## SCY1-like protein 2 (Scyl2) in Mus musculus [Q8CFE4]

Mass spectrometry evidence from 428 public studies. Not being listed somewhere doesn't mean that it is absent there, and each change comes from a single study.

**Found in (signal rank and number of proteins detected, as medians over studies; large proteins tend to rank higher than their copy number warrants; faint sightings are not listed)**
CGR8 cells | rank 270 of 6000 (1 study)
Hepa 1-6 cells | rank 1200 of 7800 (1 study)
embryo head | rank 1200 of 7400 (1 study)
MH22a cells | rank 1300 of 6300 (1 study)
liver sinusoidal endothelial cells | rank 1400 of 6500 (1 study)
lung adenocarcinoma cells | rank 1400 of 5500 (1 study)
late 2-cell embryo | rank 1500 of 5200 (2 studies, 1200 to 1700)
podocytes | rank 1800 of 7400 (1 study)
Th17 cells | rank 1400 of 4600 (2 studies, 1000 to 1800)
cortical neurons (Mus musculus with West Nile virus) | rank 1500 of 4800 (1 study)
ML-1 cells | rank 1900 of 7000 (1 study)
glomeruli | rank 2200 of 9700 (1 study)
Neuro-2a cells | rank 1900 of 7200 (2 studies, 1500 to 2400)
B16-F10 cells | rank 1900 of 7400 (1 study)
preosteoclasts | rank 1700 of 5600 (1 study)
B16 cells | rank 1700 of 5600 (1 study)
MIN6 cells | rank 2100 of 8300 (1 study)
alveolar macrophages | rank 1500 of 4000 (1 study)
forebrain | rank 2100 of 7600 (1 study)
B cells | rank 2000 of 6800 (2 studies, 1400 to 2600)
lung neutrophils | rank 1600 of 4200 (1 study)
late 1-cell embryo | rank 1800 of 5200 (2 studies, 1600 to 2000)
4-cell embryo | rank 1500 of 3600 (2 studies, 1200 to 1900)
2-cell embryo | rank 1200 of 2200 (1 study)
reticulocytes | rank 1300 of 2500 (1 study)
naive CD4+ T cells | rank 1700 of 4500 (1 study)
γδT17 cells | rank 2100 of 6100 (1 study)
lymph node T cells | rank 2200 of 7000 (1 study)
LM3 cells | rank 2000 of 5800 (1 study)
striatum | rank 2000 of 5700 (7 studies, 1500 to 2900)
C2C12 cells | rank 2100 of 6100 (2 studies, 1600 to 2600)
midbrain | rank 1900 of 5100 (1 study)
prefrontal cortex | rank 2000 of 5600 (4 studies, 1800 to 2700)
bEnd.3 cells | rank 2000 of 5300 (2 studies, 1900 to 2100)
oocytes and preimplantation embryos | rank 1400 of 2600 (1 study)
NSC-34 cells | rank 2200 of 6300 (1 study)
1-cell embryo | rank 1400 of 2500 (1 study)
LLC cells | rank 2000 of 5500 (1 study)
8-cell embryo | rank 1700 of 3900 (2 studies, 1400 to 2100)
cerebral cortex | rank 2100 of 5600 (12 studies, middle half 1700 to 2800)
cortex | rank 2100 of 5400 (2 studies, 1800 to 2300)
natural killer cells | rank 1900 of 4600 (1 study)
liver endothelial cells | rank 1800 of 4100 (1 study)
thalamus | rank 2700 of 8800 (1 study)
brain | rank 2100 of 5600 (34 studies, middle half 1600 to 2500)
Th2 cells | rank 2400 of 7200 (2 studies, 1900 to 2900)
spleen B cells | rank 2200 of 5900 (2 studies, 1900 to 2500)
activated CD4+ T cells | rank 2000 of 4600 (2 studies, 1600 to 2300)
frontal cortex | rank 2100 of 5400 (2 studies, 1700 to 2500)
MII oocytes | rank 2100 of 5200 (2 studies, 1900 to 2300)
cortical astrocytes | rank 2300 of 6500 (1 study)
intestine | rank 2600 of 8000 (1 study)
primary neurons | rank 2800 of 9200 (1 study)
iKras PDAC cells | rank 2100 of 5100 (1 study)
bone marrow-derived macrophages | rank 2300 of 6200 (7 studies, 610 to 3100)
cortical neurons | rank 2300 of 6000 (5 studies, 1100 to 2700)
cultured microglia | rank 2500 of 7000 (1 study)
round spermatids | rank 2400 of 6100 (2 studies, 2300 to 2400)
cytotoxic T cells | rank 2500 of 6600 (5 studies, 2000 to 2600)
activated B cells | rank 2700 of 7800 (2 studies, 2500 to 2900)
colon epithelial cells | rank 2300 of 5800 (4 studies, 1300 to 3100)
hippocampal neurons | rank 2600 of 7300 (2 studies, 2600 to 2700)
retina | rank 2500 of 6700 (4 studies, 1800 to 3900)
pancreatic cancer cells | rank 2600 of 7100 (1 study)
kidney | rank 2300 of 5800 (18 studies, middle half 1800 to 2600)
spinal cord neural stem cells | rank 2300 of 5400 (1 study)
mixed forebrain culture | rank 1800 of 3300 (1 study)
small cell lung cancer cells | rank 2400 of 5700 (1 study)
blood progenitor cells | rank 2800 of 8300 (1 study)
AML12 cells | rank 2000 of 4100 (3 studies, 1500 to 2300)
bone marrow neutrophils | rank 2000 of 4100 (2 studies, 1800 to 2200)
anterior presomitic mesoderm | rank 2800 of 7500 (1 study)
proximal colon | rank 2500 of 5900 (1 study)
primary myoblasts | rank 2500 of 6000 (1 study)
synovial fluid cells | rank 1800 of 3100 (1 study)
brain endothelial cells | rank 2600 of 6400 (2 studies, 1500 to 3600)
head | rank 2400 of 5800 (1 study)
adipose tissue | rank 2600 of 6500 (1 study)
CLU177 cells | rank 2100 of 4100 (1 study)
nucleus accumbens | rank 2400 of 5400 (1 study)
hepatocytes | rank 2900 of 7700 (2 studies, 2400 to 3400)
brainstem | rank 2300 of 5000 (2 studies, 1700 to 2900)
kidney tubules | rank 2600 of 6100 (2 studies, 2400 to 2700)
spermatocytes | rank 2800 of 7000 (1 study)
hippocampus | rank 2300 of 4800 (29 studies, middle half 2000 to 2700)
pericytes | rank 2400 of 5000 (1 study)
CD8+ T cells | rank 2700 of 6800 (10 studies, middle half 2300 to 3100)
lung fibroblasts | rank 2800 of 7100 (1 study)
cerebellum | rank 2700 of 6300 (6 studies, 1500 to 3500)
colon | rank 3200 of 8800 (3 studies, 2800 to 3800)
embryonic cerebral cortex | rank 2700 of 6200 (2 studies, 2600 to 2700)
ventral tegmental area | rank 1900 of 3200 (1 study)
N9 microglia | rank 2700 of 6300 (1 study)
immortalized macrophages | rank 2400 of 4900 (1 study)
bone marrow | rank 3000 of 7600 (2 studies)
testis | rank 2900 of 7200 (5 studies, 2500 to 3700)
calvarial osteoblasts | rank 2400 of 4800 (1 study)
posterior presomitic mesoderm | rank 3000 of 7400 (1 study)
spinal cord | rank 2000 of 3300 (3 studies, 1500 to 2900)
dentate gyrus | rank 2400 of 4700 (1 study)
mIMCD-3 cells | rank 2500 of 5100 (2 studies, 2400 to 2600)
gonadal white adipocytes | rank 3100 of 7600 (1 study)
spinal cord macrophages | rank 3200 of 8400 (1 study)
liver | rank 2600 of 5400 (60 studies, middle half 2200 to 3000)
reprogrammed hepatocytes | rank 2200 of 3800 (1 study)
embryo | rank 2600 of 5400 (2 studies, 2400 to 2800)
BV-2 cells | rank 2800 of 6200 (3 studies, 1500 to 3300)
hypothalamus | rank 2800 of 6300 (5 studies, 1400 to 3700)
spermatogonia | rank 3100 of 7300 (1 study)
corpus callosum | rank 2600 of 5100 (2 studies, 2400 to 2800)
distal colon | rank 2800 of 6000 (1 study)
embryonic fibroblasts | rank 2900 of 6400 (17 studies, middle half 2100 to 3400)
immortalized bone marrow-derived macrophages | rank 2900 of 6300 (1 study)
retinal progenitor cells | rank 2500 of 4700 (1 study)
thymus | rank 3200 of 7900 (2 studies, 3100 to 3400)
cardiac outflow tract | rank 2900 of 6200 (1 study)
spleen | rank 3300 of 8100 (7 studies, 2900 to 3800)
peritoneal macrophages | rank 3000 of 6800 (1 study)
nucleus pulposus | rank 2400 of 4300 (1 study)
blastocyst | rank 2600 of 5100 (2 studies, 2300 to 3000)
pancreas | rank 3200 of 7400 (2 studies, 2900 to 3600)
embryonic stem cells | rank 2700 of 5300 (15 studies, middle half 2600 to 3200)
paw skin | rank 3100 of 6900 (2 studies, 2900 to 3400)
preCFU-E bone marrow progenitors | rank 2500 of 4400 (1 study)
blood myeloid cells | rank 2900 of 6000 (1 study)
ileum | rank 2900 of 6100 (1 study)
lung | rank 3100 of 6600 (11 studies, middle half 2900 to 3700)
cultured hippocampal neurons | rank 2500 of 4400 (1 study)
T cells | rank 3100 of 6800 (2 studies, 2900 to 3400)
subcutaneous adipose tissue | rank 3600 of 8700 (1 study)
AML cells | rank 2900 of 5600 (1 study)
IMG microglial cells | rank 3400 of 7700 (2 studies, 3200 to 3600)
somites | rank 3300 of 7500 (1 study)
kidney medullary cells | rank 2500 of 4200 (1 study)
Hoxb8-derived macrophages | rank 2500 of 4300 (1 study)
peritoneal mast cells | rank 2700 of 4700 (1 study)
primary hepatocytes | rank 2700 of 4900 (2 studies, 2100 to 3400)
visceral adipose tissue | rank 3600 of 8700 (1 study)
pancreatic islets | rank 3300 of 7200 (4 studies, 2200 to 4000)
Ba/F3 cells | rank 2800 of 5300 (2 studies, 2400 to 3300)
Pfa1 cells | rank 2500 of 4100 (1 study)
gastruloids | rank 2800 of 5000 (1 study)
MutuDC cells | rank 3200 of 6400 (1 study)
neocortex | rank 2900 of 5100 (1 study)
bone marrow inflammatory monocytes | rank 3300 of 6700 (1 study)
pancreatic cancer organoids | rank 2900 of 5100 (1 study)
liver-recruited macrophages | rank 2700 of 4600 (1 study)
Paneth cells (Mus musculus with Salmonella enterica) | rank 2700 of 4600 (1 study)
glomerulus | rank 2600 of 4200 (3 studies, 2500 to 3000)
submandibular gland | rank 2400 of 3600 (1 study)
preMegE bone marrow progenitors | rank 2600 of 4200 (1 study)
small intestine epithelium | rank 2800 of 4900 (1 study)
NIH-3T3 cells | rank 3200 of 6200 (4 studies, 2600 to 3400)
T-cell blasts | rank 2600 of 4100 (1 study)
Paneth cells | rank 2800 of 4600 (1 study)
CD4+ T cells | rank 3500 of 7100 (7 studies, 2600 to 3700)
peritoneal exudate cells | rank 2800 of 4700 (1 study)
sublingual gland | rank 2600 of 3900 (1 study)
right ventricle | rank 2900 of 4900 (1 study)
hepatoma cells | rank 3800 of 8600 (1 study)
calvaria | rank 2800 of 4600 (1 study)
macrophages | rank 3100 of 5500 (2 studies, 2900 to 3300)
splenic red pulp macrophages | rank 3400 of 6400 (1 study)
cortico-hippocampal neurons | rank 2600 of 3800 (1 study)
microglia | rank 3300 of 6000 (5 studies, 2800 to 5400)
left ventricle | rank 3000 of 4700 (2 studies, 2900 to 3100)
marginal zone B cells | rank 3100 of 4900 (1 study)
splenic marginal zone B cells | rank 3100 of 4900 (1 study)
colon (Mus musculus with Citrobacter rodentium) | rank 3000 of 4700 (1 study)
large intestine | rank 3800 of 7300 (1 study)
forebrain excitatory neurons | rank 3000 of 4700 (1 study)
heart | rank 3100 of 4900 (8 studies, middle half 2500 to 3400)
cancer-associated fibroblasts | rank 3300 of 5500 (1 study)
pluripotent stem cells | rank 3800 of 7000 (1 study)
gastric epithelial cells | rank 3000 of 4400 (1 study)
fibroblasts | rank 3600 of 6400 (2 studies, 3300 to 3900)
left atrium | rank 3300 of 5300 (2 studies, 3200 to 3400)
right atrium | rank 3400 of 5500 (2 studies, 3100 to 3700)
dorsal root ganglion | rank 4000 of 7900 (3 studies, 2500 to 4500)
kidney glomerulus | rank 4200 of 8800 (1 study)
soleus muscle | rank 3300 of 5100 (2 studies)
brown adipose tissue | rank 3600 of 6000 (4 studies, 2600 to 3700)
small intestine | rank 3800 of 6900 (1 study)
intestinal organoids | rank 3400 of 5300 (2 studies, 2700 to 4000)
heart left ventricle | rank 3300 of 5100 (1 study)
intestinal epithelial cells | rank 4000 of 7300 (1 study)
MEF cells | rank 3400 of 5100 (1 study)
stomach | rank 4200 of 7700 (3 studies, 3400 to 4500)
RAW264.7 cells | rank 3600 of 5300 (3 studies, 3400 to 3700)
ovary | rank 4100 of 6900 (2 studies, 3600 to 4600)
sciatic nerve | rank 4200 of 7000 (3 studies, 3800 to 4600)
colon epithelium (Mus musculus with Citrobacter rodentium) | rank 4000 of 6300 (1 study)
subcutaneous white adipose tissue | rank 4300 of 7100 (2 studies, 4000 to 4500)
gonadal adipose tissue | rank 4100 of 6400 (1 study)
BMA3.1A7 cells | rank 3800 of 5500 (1 study)
mast cells | rank 4200 of 6600 (1 study)
tenocytes | rank 4100 of 6200 (1 study)
thoracic aorta | rank 4700 of 7900 (1 study)
muscle stem cells | rank 4500 of 6900 (1 study)

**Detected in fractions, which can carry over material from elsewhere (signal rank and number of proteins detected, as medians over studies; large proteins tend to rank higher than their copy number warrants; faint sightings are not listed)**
cerebral cortex, synaptosomes | rank 1100 of 8100 (1 study)
cerebral cortex, synaptoneurosomes | rank 1400 of 8600 (1 study)
hippocampus, synaptosomes | rank 1400 of 8100 (1 study)
hippocampus, cytosol | rank 1500 of 7800 (1 study)
cerebral cortex, cytosol | rank 1600 of 8200 (1 study)
C2C12 cells, cytoplasm | rank 1500 of 6900 (1 study)
cortical neuron neurites, neurites | rank 1300 of 4500 (1 study)
bone marrow, membranes | rank 1900 of 8500 (1 study)
brain microvessels, microvascular fragments | rank 2400 of 9100 (1 study)

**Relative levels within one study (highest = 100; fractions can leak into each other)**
cultured microglia 100, BV-2 cells 88, microglia 15
brain 100, lung 56, bone marrow 50, spleen 47, down to skeletal muscle 25
fractions of neural stem cells: whole 100, nucleus 43, cytosol 21
fractions of 4T1 cells: 2800 g pellet 100, large extracellular vesicles 86, small extracellular vesicles 59, blebbisomes 43, down to motile vesicles 21

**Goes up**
blastocysts from C57BL/6J female x PWK/PhJ male mice, cultured in vitro from 8-cell embryos vs full-grown oocytes of C57BL/6J female mice | blastocyst vs full-grown oocyte | quantified only in Blastocyst (n=2)
CD8 T cells from spleen of mice | Ant2 knockout vs wild type | quantified only in Ant2 knockout (n=5)
mouse embryonic fibroblasts and early iPSC colonies during reprogramming with Yamanaka factors | day 3 vs day 0 of reprogramming, CYLD-deficient | 1.8-fold (n=3)
cultured early preimplantation embryos of mice | untreated culture for 12 h vs 0 h | 2.5-fold (n=2)
neutrophils differentiated from mouse Hoxb8 cells for 4 days vs mouse Hoxb8 cell-derived progenitors, before differentiation | day 4 neutrophils vs day 0 progenitors, control cells | 2.8-fold (n=3)
immortalized bone-marrow-derived macrophages from mice | Pam3CSK4 (100 ng/mL, 6 h) vs untreated | 2.7-fold (n=3)
immortalized bone-marrow-derived macrophages from mice | Pam3CSK4 priming then transfected Kdo2-lipid A vs untreated | 2.5-fold (n=3)
mouse kidney medullary (KM) cells | ethanol vs untreated, in wild-type cells | 2.5-fold (n=3)
mouse kidney medullary (KM) cells | ethanol vs untreated, in Bbs4 knockout cells | 1.9-fold (n=3)
mouse macrophages in culture | Neisseria OMVs (50 µg/mL, 24 h) vs PBS | 1.6-fold (n=3)
macrophages differentiated in culture from mouse Hoxb8 progenitors with M-CSF | poly(I:C) (10 µg/ml, 24 h) vs untrained | 1.7-fold (n=4)
oocyte-like cells (mini-oocytes) induced in culture from mouse embryonic stem cells vs fully grown oocytes collected from ovaries of mice | 8F mini-oocytes (day 21) vs in vivo fully grown oocytes | 2.6-fold (n=3)
oocytes isolated from mouse ovaries | postnatal day 5 vs day 2 | 2.6-fold (n=6)
primary hepatocytes isolated from liver of adult male C57BL/6NTac mice and 2D-cultured vs liver of adult male C57BL/6NTac mice | 24 h 2D culture of primary hepatocytes vs whole liver | 1.7-fold (n=8)
sorted blood reticulocytes of mice | Ube2h conditional knockout (Vav1-Cre) vs wild type | 1.5-fold (n=3)
sorted blood reticulocytes of mice | Maea conditional knockout (Vav1-Cre) vs wild type | 1.6-fold (n=2)

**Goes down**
cultured early preimplantation embryos of mice | cycloheximide (12 h) vs untreated (12 h) | 2.5-fold (n=2)
heart tissue of mice | heterozygous Chchd10 mutant knock-in vs wild type | 1.3-fold (n=4)
mouse embryonic fibroblast (MEF) cells | osmotic stress (sucrose 450 mosm/L, 24 h) vs control medium, both mock transfected | 1.6-fold (n=5)
testis of six-week-old male C57 mice | NHWD870 (4 mg/kg, 3 weeks) vs untreated | 1.3-fold (n=3)

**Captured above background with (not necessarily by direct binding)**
streptavidin pull-downs from brainstem of adult mice | TH-Cre;Rosa26-TurboID biotinylated-protein pull-down vs wild-type without TurboID | 2.4-fold (n=3)
anti-AP-2 alpha and control IgG immunoprecipitates from cerebellum of 8-week-old wild-type mice | AP-2 alpha immunoprecipitation vs control IgG immunoprecipitation | quantified only in AP-2 alpha IP (n=4)
biotinylated proteins captured from hippocampal CA1 pyramidal neurons of mice | Homer1 intrabody-TurboID vs control TurboID | 3.5-fold (n=4)
streptavidin pull-downs of biotinylated proteins from mouse im-PSC-C2 pancreatic fibroblasts | BirA*-TRIP6 proximity labelling vs BirA* alone | quantified only in TRIP6 bait (n=3)
streptavidin pull-downs of biotinylated proteins from mouse im-PSC-C2 pancreatic fibroblasts | BirA*-p130Cas proximity labelling vs BirA* alone | quantified only in p130Cas bait (n=3)
streptavidin pull-downs from somatosensory cortex of Sim1-Cre mice (layer 5 PT neurons) | PSD-targeted TurboID vs no TurboID | quantified only in Sim1 PSD (n=2)

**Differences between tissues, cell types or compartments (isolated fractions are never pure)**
extracellular vesicles from mouse 4T1 breast cancer cells | MoVes vs small EVs | 1.9-fold lower (n=3)
extracellular vesicles from mouse 4T1 breast cancer cells | MoVes vs large EVs | 3.8-fold lower (n=3)
Mus musculus | isolated brain endothelial cells vs full brain tissue | 1.6-fold lower (n=4)
Mus musculus | cerebellum vs frontal cortex | 1.6-fold lower (n=8)
Mus musculus | dorsal spinal cord vs dorsal root ganglia | 1.7-fold higher (n=6)
FACS-sorted cells from mouse embryonic stem cell-derived gastruloids | RFP-positive vs reporter-negative cells | 1.7-fold higher (n=3)
heart tissue of mice | left atrium vs left ventricle | 1.7-fold higher (n=3)
Mus musculus | Lgr5-high cells vs Lgr5-low cells | 1.8-fold higher (n=12)
mouse neural stem cells | nucleus vs whole cell input | 2-fold lower (n=4)
mouse neural stem cells | nucleus vs cytosol | 2-fold higher (n=4)

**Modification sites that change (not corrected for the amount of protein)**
S3 and/or S10 and/or T11 phosphorylation (Q8CFE4): quiescent primary lung fibroblasts from mice, grown to confluence in culture | 32 °C vs 37 °C, both in 350 mOsm/l medium | 1.7-fold lower (n=2)
S622 phosphorylation (Q8CFE4): cultured hippocampal neurons from mouse embryos (DIV21) | high KCl (56 mM, 5 min) vs low KCl (5.6 mM, 5 min) | 1.7-fold higher (n=4)
S632 phosphorylation (Q8CFE4): ULK1/ULK2 double knockout mouse embryonic fibroblasts | human ULK1 re-expression vs vector control, both starved in HBSS | 11-fold higher (n=5)
S677 phosphorylation (Q8CFE4): liver of mice | long-acting glucagon analogue vs vehicle, chow diet | 2-fold higher (n=4)
S677 phosphorylation (Q8CFE4): isolated pancreatic islets of mice | norepinephrine (30 min) vs untreated | 2-fold lower (n=3)